# Homo sapiens VANGL2 Vang-like protein 2

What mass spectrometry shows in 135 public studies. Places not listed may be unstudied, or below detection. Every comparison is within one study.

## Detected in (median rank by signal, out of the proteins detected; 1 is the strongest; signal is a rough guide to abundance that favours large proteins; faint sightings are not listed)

iPSC-derived neural cells [no. 990 of 8300 (1 study)]
iPSC-derived neuronal cells [no. 1100 of 7600 (1 study)]
brain organoids (Homo sapiens with Oropouche virus) [no. 960 of 5200 (1 study)]
iPSC-derived dopaminergic neurons [no. 1300 of 8800 (1 study)]
COR-L24 cells [no. 1600 of 8500 (1 study)]
midbrain organoids [no. 900 of 2500 (1 study)]
cerebral organoids [no. 1500 of 6100 (6 studies, 1000 to 2800)]
iPSC-derived cortical neurons [no. 1400 of 5500 (2 studies, 620 to 2300)]
cortical organoids [no. 1400 of 4900 (4 studies, 1000 to 2100)]
skeletal muscle organoids [no. 630 of 920 (1 study)]
SW1463 cells [no. 2100 of 8600 (1 study)]
neural stem cells [no. 2200 of 8400 (2 studies, 1800 to 2600)]
iPSC-derived neurons [no. 2000 of 6900 (5 studies, 1100 to 2400)]
telencephalic organoids [no. 1900 of 5900 (1 study)]
pluripotent stem cell-derived neurons [no. 1600 of 4100 (1 study)]
neural progenitor cells [no. 2400 of 7300 (3 studies, 2000 to 2600)]
induced neurons [no. 2400 of 6700 (4 studies, 1300 to 3300)]
iPSC-derived astrocytes [no. 2400 of 6100 (2 studies, 1500 to 3200)]
iPSC-derived midbrain dopaminergic neurons [no. 2500 of 6800 (2 studies, 2000 to 3000)]
frontal lobe [no. 1700 of 3000 (1 study)]
iPSC-derived cardiomyocytes [no. 3400 of 11000 (1 study)]
double-positive cells [no. 2600 of 5800 (1 study)]
skin [no. 2600 of 5200 (1 study)]
neurons [no. 2800 of 5800 (1 study)]
brainstem organoids [no. 2000 of 3000 (1 study)]
bronchial epithelial cells [no. 2300 of 3700 (1 study)]
embryonic stem cells [no. 3600 of 8100 (4 studies, 2400 to 4900)]
Mast97 cells [no. 3700 of 8700 (1 study)]
skin tumor [no. 3300 of 6500 (1 study)]
differentiated neural progenitor cells [no. 3100 of 5900 (1 study)]
MAST109 cells [no. 3800 of 8700 (1 study)]
D283 Med cells [no. 4000 of 9600 (1 study)]
iPSC-derived astrocytes (Homo sapiens with JC polyomavirus) [no. 3600 of 7600 (1 study)]
diffuse intrinsic pontine glioma cells [no. 2700 of 4100 (1 study)]
iPSC-derived cardioids [no. 2900 of 4600 (1 study)]
medulloblastoma [no. 3900 of 8200 (1 study)]
induced pluripotent stem cells [no. 3800 of 7800 (12 studies, middle half 3500 to 4600)]
NB1 cells [no. 4000 of 8300 (2 studies, 3700 to 4300)]
medulloblastoma tumor [no. 4000 of 8300 (1 study)]
stem cell-derived cerebral organoids [no. 3300 of 5600 (1 study)]
LGG275 astrocytoma cells [no. 3300 of 5300 (1 study)]
organotypic epidermis [no. 3700 of 6700 (1 study)]
hESC-derived organoids [no. 3900 of 7200 (1 study)]
Merkel cell carcinoma xenograft tumor (Homo sapiens with Mus musculus) [no. 4900 of 11000 (1 study)]
SH-SY5Y cells [no. 4600 of 8700 (7 studies, 3300 to 5700)]
Ishikawa cells [no. 4200 of 6800 (1 study)]
KCNR cells [no. 4800 of 8700 (1 study)]
iPSC-derived midbrain progenitor cells [no. 4200 of 6700 (1 study)]
HAP1 cells [no. 4400 of 7100 (3 studies, 4100 to 5400)]
proximal tubular epithelial cells [no. 4200 of 6400 (1 study)]
hippocampal graft (Homo sapiens with Mus musculus) [no. 4600 of 7600 (1 study)]
embryoid bodies [no. 4500 of 7200 (1 study)]
U2OS cells [no. 5200 of 8700 (3 studies, 2400 to 6500)]
cardiac organoids [no. 4600 of 6600 (1 study)]
skin organoid epidermis [no. 4800 of 7100 (1 study)]
prefrontal cortex [no. 5400 of 8500 (1 study)]
SK-N-BE(2) cells [no. 5200 of 7600 (1 study)]
lentoid bodies [no. 5800 of 8700 (1 study)]
HEK293 cells [no. 5600 of 8100 (3 studies, 3800 to 6100)]
HEK293T cells [no. 6500 of 9800 (2 studies, 6200 to 6800)]

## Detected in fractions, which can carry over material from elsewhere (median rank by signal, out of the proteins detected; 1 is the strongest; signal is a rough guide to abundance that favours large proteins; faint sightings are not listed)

MCF-12F cells, mitochondria [no. 480 of 2100 (1 study)]
NB-EBC1 cells, plasma membrane [no. 820 of 5000 (1 study)]
fetal cortex cerebroids, insoluble extracellular matrix fraction [no. 600 of 2500 (1 study)]
IMR-5 cells, plasma membrane [no. 860 of 4500 (1 study)]
iPSC-derived astrocytes, extracellular vesicles [no. 670 of 2700 (1 study)]
HEK293T cells, extracellular vesicles [no. 810 of 3400 (2 studies, 420 to 1200)]
SH-SY5Y cells, plasma membrane [no. 960 of 4600 (1 study)]
neuroblastoma xenograft, plasma membrane [no. 1000 of 4300 (1 study)]
Kelly cells, plasma membrane [no. 940 of 3400 (1 study)]
NBL-S cells, plasma membrane [no. 1300 of 4800 (1 study)]

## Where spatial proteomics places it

plasma membrane [U2OS cells, HEK293 cells, iNeurons]

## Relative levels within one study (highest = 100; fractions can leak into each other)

upper aerodigestive tract cancer cell lines 100, pleura cancer cell lines 96, ovary cancer cell lines 53, breast cancer cell lines 49, down to stomach cancer cell lines 33
HCC1187 cells 100, HCC70 cells 68, HCC1937 cells 45, HCC1569 cells 37, down to SK-BR-3 cells 15
HCC38 cells 100, SUM149PT cells 74, CAL-51 cells 45, HCC1143 cells 40, down to HCC1419 cells 24
HCC1599 cells 100, HCC2157 cells 81, HCC1937 cells 52, MDA-MB-468 cells 25, down to BT-549 cells 17
embryoid bodies 100, embryonic stem cells 79, foreskin fibroblasts 23
embryonic stem cells 100, embryoid bodies 66, foreskin fibroblasts 30
RCH-ACV cells 100, COG-LL-332h cells 89, Kasumi-2 cells 86, HAL-01 cells 78, down to COG-LL-394h cells 8
COR-L24 cells 100, KYSE-270 cells 3, TT cells 1
fractions of neural stem cells: nucleus 100, whole 50, cytosol 41

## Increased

day 25 vs day 0 of differentiation, in human cerebral organoids derived from stem cells: 1.4-fold (n=4)
day 43 vs day 0 of differentiation, in human cerebral organoids derived from stem cells: 1.6-fold (n=4)
day 70 vs day 0 of differentiation, in human cerebral organoids derived from stem cells: 1.3-fold (n=4)
cortical organoids (IDMA medium) vs undifferentiated iPSCs, in 10-week cortical organoids differentiated from human induced pluripotent stem cells vs human induced pluripotent stem cells (UCLiOO017-A-1 line): 4.5-fold (n=3)
cortical organoids (BrainPhys medium) vs undifferentiated iPSCs, in 10-week cortical organoids differentiated from human induced pluripotent stem cells vs human induced pluripotent stem cells (UCLiOO017-A-1 line): 4.1-fold (n=3)
14 days of differentiation (PBS) vs undifferentiated, in human neural stem cells differentiated in culture for 14 days vs human neural stem cells in culture: 2.5-fold (n=3)
60 days of differentiation vs undifferentiated stem cells, in human neocortex-derived neuroepithelial stem cell cultures: 1.7-fold (n=3)
120 days of differentiation vs undifferentiated stem cells, in human neocortex-derived neuroepithelial stem cell cultures: 4-fold (n=2)
embryoid bodies vs iPSCs, in embryoid bodies differentiated from human hi12 iPSCs vs human hi12 induced pluripotent stem cells: 1.4-fold (n=3)
C9ORF72 frontotemporal dementia vs control, in synaptosomes from postmortem human frontal cortex: 1.8-fold (n=10)
chronic heat stress 39 °C for 4 days vs 37 °C, wild type, in human HEK293T cells: 1.8-fold (n=3)
LYSET knockout vs wild type, in lysosomes purified from human HEK293T cells: 3.3-fold (n=3)
10 mM FAC vs untreated, in human Huh7 hepatoma cells: 1.6-fold (n=4)
10 mM FAC with copper vs untreated, in human Huh7 hepatoma cells: 1.6-fold (n=4)
Ngn2-induced neurons (18 days) vs hiPSCs, in human hiPSC-derived Ngn2-induced neurons vs human hiPSCs: 3.4-fold (n=2)
day 4 vs day 0 of neuronal differentiation, in H9 human embryonic stem cells differentiating into induced neurons by NGN2 induction: 1.3-fold (n=2)
day 6 vs day 0 of neuronal differentiation, in H9 human embryonic stem cells differentiating into induced neurons by NGN2 induction: 1.8-fold (n=2)
day 8 vs day 0 of neuronal differentiation, in H9 human embryonic stem cells differentiating into induced neurons by NGN2 induction: 1.8-fold (n=2)
day 10 vs day 0 of neuronal differentiation, in H9 human embryonic stem cells differentiating into induced neurons by NGN2 induction: 2.1-fold (n=2); this study has 2 more such comparisons
9 days of differentiation vs undifferentiated iPSCs, in human iPSC-derived NGN2-induced glial-free excitatory neurons (igNeurons) differentiated from iPSCs: 3.6-fold (n=3)
day 40 neurons vs undifferentiated iPSCs, in human iPSC-derived NGN2-induced glial-free excitatory neurons (igNeurons) differentiated from iPSCs: 4.6-fold (n=3)
day 7 of neuronal induction vs undifferentiated iPSCs, in human iPSC-derived cells carrying doxycycline-inducible NGN2, cultured feeder-free: 1.7-fold (n=3)
day 14 of neuronal induction vs undifferentiated iPSCs, in human iPSC-derived cells carrying doxycycline-inducible NGN2, cultured feeder-free: 2.7-fold (n=3)
iPSC 201B7 vs parental dermal fibroblasts, in human induced pluripotent stem cells 201B7 vs human dermal fibroblasts HDF1388 in culture: quantified only in iPSC (n=3)
day 7 of neuronal differentiation vs undifferentiated iPSCs, in human KOLF2.1J iPSCs differentiated into neurons in culture: 2.8-fold (n=5)
day 10 of neuronal differentiation vs undifferentiated iPSCs, in human KOLF2.1J iPSCs differentiated into neurons in culture: 2.5-fold (n=5)
day 14 of neuronal differentiation vs undifferentiated iPSCs, in human KOLF2.1J iPSCs differentiated into neurons in culture: 3-fold (n=5)
day 21 of neuronal differentiation vs undifferentiated iPSCs, in human KOLF2.1J iPSCs differentiated into neurons in culture: 3.6-fold (n=5)
day 28 of neuronal differentiation vs undifferentiated iPSCs, in human KOLF2.1J iPSCs differentiated into neurons in culture: 3.6-fold (n=5)
day 5 vs day 3 of doxycycline-induced NGN3 differentiation, in human NGN3-inducible iPSC-derived neurons (NGN3m line) differentiated in culture: 2.2-fold (n=3)
day 7 of differentiation vs day 0 iPSCs, in human Ff-I01 iPSCs differentiated into hepatocyte-like cells in 2D culture: 1.4-fold (n=3)
MYLIP knockdown vs non-targeting control, in lysosomes isolated by Lyso-IP from human K562 CRISPRi cells (total lysosomal extract): 1.4-fold (n=3)
ATP6V1E1 knockdown vs non-targeting control, in lysosomes isolated by Lyso-IP from human K562 CRISPRi cells (total lysosomal extract): 2.2-fold (n=3)
day 15 of differentiation vs day 0, wild type, in human LUHMES cells differentiated towards neurons in culture: 11-fold (n=3)
squamous cell carcinoma vs adenocarcinoma, in early-stage non-small cell lung cancer tumours: 2.2-fold (n=32)
large cell neuroendocrine carcinoma vs adenocarcinoma, in early-stage non-small cell lung cancer tumours: 1.3-fold (n=10)
differentiation time point 10 vs time point 1, in human iPSC-derived patterned motor neurons: 4-fold (n=2)
day 3 vs day 0 of neuronal induction, 2D culture, in human ReNcell neural stem cells differentiated into neurons: 2.4-fold (n=2)
day 8 vs day 0 of neuronal induction, 2D culture, in human ReNcell neural stem cells differentiated into neurons: 2.9-fold (n=2)
day 3 vs day 0 of neuronal induction, 3D culture, in human ReNcell neural stem cells differentiated into neurons: 1.7-fold (n=2)
day 8 vs day 0 of neuronal induction, 3D culture, in human ReNcell neural stem cells differentiated into neurons: 1.9-fold (n=2)
day 18 vs day 0 of neuronal induction, 3D culture, in human ReNcell neural stem cells differentiated into neurons: 1.7-fold (n=2)
differentiated vs undifferentiated, wild type, in human SH-SY5Y neuroblastoma cells: quantified only in Diff WT (n=3)
retinoic acid in 10% FBS for 6 days vs undifferentiated, in human SH-SY5Y neuroblastoma cells: 2.1-fold (n=3)
retinoic acid in 3% FBS for 6 days vs undifferentiated, in human SH-SY5Y neuroblastoma cells: 2.7-fold (n=3)
differentiation for 10 days vs undifferentiated, wild type, in human SH-SY5Y neuroblastoma cells: 1.7-fold (n=3)
4 days vs 0 min of differentiation, in human pluripotent stem cells differentiating into cerebral organoids: 1.4-fold (n=4)
8 days vs 0 min of differentiation, in human pluripotent stem cells differentiating into cerebral organoids: 1.7-fold (n=4)

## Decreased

adrenocortical tumour vs normal adrenal tissue, in adrenal gland tissue from children: 3.8-fold (n=32)
embryoid body differentiation vs undifferentiated stem cells, in embryoid bodies differentiated from human HS980 embryonic stem cells vs human HS980 embryonic stem cells: 1.5-fold (n=3)
hypoxia (1% O2, 1 week) vs normoxia (21% O2), in human HEK293 wild-type cells: 2.8-fold (n=3)
Inflachromene (5 days) vs untreated, in proliferative early-passage human IMR90 lung fibroblasts: quantified only in untreated (n=3)
replicative senescent vs proliferative cells, in human IMR90 lung fibroblasts: quantified only in Proliferative (n=4)
replicative senescence vs proliferative, in human IMR90 lung fibroblasts: quantified only in Proliferative (n=4)
replicative senescence vs proliferative, both treated with 8 uM Bortezomib for 4 h, in human IMR90 lung fibroblasts: quantified only in Prolif. + Bortezomib (n=4)
induced hepatocytes vs iPSCs, both control, in induced hepatocytes differentiated from human iPSCs in culture vs human induced pluripotent stem cells: 3.4-fold (n=5)
day 60 vs day 5 of maturation, wild type, in human iPSC-derived cardiomyocytes: 6.5-fold (n=3)
day 17 of differentiation vs day 0, in human induced pluripotent stem cells differentiated into keratinocytes in culture: 1.6-fold (n=5)
day 3 vs day 0 of doxycycline-induced NGN3 differentiation, in human NGN3-inducible iPSC-derived neurons (NGN3m line) differentiated in culture: 1.7-fold (n=3)
day 4 of differentiation vs day 0 iPSCs, in human Ff-I01 iPSCs differentiated into hepatocyte-like cells in 2D culture: 1.5-fold (n=2)
day 11 of differentiation vs day 0 iPSCs, in human Ff-I01 iPSCs differentiated into hepatocyte-like cells in 2D culture: 1.4-fold (n=3)
day 13 of differentiation vs day 0 iPSCs, in human Ff-I01 iPSCs differentiated into hepatocyte-like cells in 2D culture: 2.3-fold (n=3)
day 17 of differentiation vs day 0 iPSCs, in human Ff-I01 iPSCs differentiated into hepatocyte-like cells in 2D culture: 5-fold (n=2)
day 21 of differentiation vs day 0 iPSCs, in human Ff-I01 iPSCs differentiated into hepatocyte-like cells in 2D culture: 7.1-fold (n=3)
day 59 duct-like organoids vs day 13 pancreatic progenitors, in pancreatic cells differentiated in vitro from human embryonic stem cell line HUES8: 1.6-fold (n=3)

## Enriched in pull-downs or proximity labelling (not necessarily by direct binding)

Kir2.1 wild-type BioID vs transmembrane control BioID, in BirA*-FLAG bait BioID streptavidin pull-downs from human Flp-In T-REx 293 cells: 7.3-fold (n=3)
EPHB6-BirA*-FLAG pull-down vs YFP-BirA*-FLAG control, in streptavidin pull-downs from human Flp-In T-REx HEK293 cells expressing BirA* fusion proteins, treated with tetracycline and biotin: quantified only in EPHB6 bait (n=3)
EGFP-MAST1 truncation mast27 pull-down vs EGFP alone, in GFP-Trap pull-downs from human HEK293 cells overexpressing EGFP-tagged constructs: quantified only in MAST1 trunc 27 (n=3)
EGFP-MAST1 truncation mast116 pull-down vs EGFP alone, in GFP-Trap pull-downs from human HEK293 cells overexpressing EGFP-tagged constructs: quantified only in MAST1 trunc 116 (n=3)
EGFP-MAST1 truncation mast168 pull-down vs EGFP alone, in GFP-Trap pull-downs from human HEK293 cells overexpressing EGFP-tagged constructs: quantified only in MAST1 trunc 168 (n=3)
FLAG-SCRIB pull-down vs control pull-down, in anti-FLAG pull-downs from human HEK293T cells: quantified only in SCRIB bait (n=9)
miniTurbo-CSNK1G1 (30 min biotin) vs miniTurbo-V5 alone (60 min biotin), in streptavidin pull-downs from human HEK293T cells: quantified only in CK1γ1 bait (n=3)
miniTurbo-CSNK1G3 (30 min biotin) vs miniTurbo-V5 alone (60 min biotin), in streptavidin pull-downs from human HEK293T cells: quantified only in CK1γ3 bait (n=3)
with hydroxylamine vs without hydroxylamine, in acyl-biotin exchange pull-downs from human HEK293T cells: quantified only in with hydroxylamine (n=2)
TurboID-TMEM120A vs TurboID-NES, in streptavidin pull-downs from ER membrane fractions of human HEK293T cells treated with oleic acid: 7.8-fold (n=3)
EPHA2-BirA*-FLAG BioID vs YFP-BirA*-FLAG control, in streptavidin pull-downs from human HEK293 T-REx cells expressing BirA*-FLAG fusions, induced with tetracycline and treated with biotin: quantified only in EPHA2 BioID (n=3)
PRICKLE2 miniTurboID vs miniTurboID alone, in streptavidin pull-downs of biotinylated proteins from human HEK293 T-REx cells expressing miniTurboID-V5: 23-fold (n=5)
PRICKLE3 miniTurboID vs miniTurboID alone, in streptavidin pull-downs of biotinylated proteins from human HEK293 T-REx cells expressing miniTurboID-V5: 210-fold (n=5)
anti-G9a pull-down vs control IgG pull-down, in immunoprecipitates from human induced pluripotent stem cells: quantified only in G9a IP (n=3, technical repeats)

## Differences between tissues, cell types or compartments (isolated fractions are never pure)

foreskin fibroblasts vs H9 embryonic stem cells, in Homo sapiens: 3.4-fold lower (n=3)
foreskin fibroblasts vs HS980 embryonic stem cells, in Homo sapiens: 3.3-fold lower (n=3)
HUVECs vs iPSCs, in Homo sapiens: quantified only in iPSC (n=3)
neurites vs somata, wild-type ZNF804A, in Homo sapiens iPSC-derived cortical neurons: 1.7-fold higher (n=5)
nucleus vs whole cell input, in human neural stem cells: 1.8-fold higher (n=4)
nucleus vs cytosol, in human neural stem cells: 2.4-fold higher (n=4)

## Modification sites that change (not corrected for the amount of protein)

S517 and/or S520 phosphorylation (Q9ULK5): longdaysin (10 µM, 48 h) vs DMSO, in human U2OS cells: 1.6-fold lower (n=3)